# ND4 NADH-ubiquinone oxidoreductase chain 4 in Rattus norvegicus

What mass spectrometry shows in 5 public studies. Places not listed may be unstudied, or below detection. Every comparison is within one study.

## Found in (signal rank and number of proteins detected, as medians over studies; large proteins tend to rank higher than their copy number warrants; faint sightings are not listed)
- cerebral cortex: rank 1200 of 3900 (1 study)
- cardiomyocyte-neuron co-culture: rank 1200 of 2500 (1 study)
- spermatocytes: rank 1700 of 4300 (1 study)
- Sertoli cells: rank 1800 of 4400 (1 study)
- spermatids: rank 1900 of 4200 (1 study)
- hippocampus: rank 2400 of 4400 (2 studies, 2300 to 2500)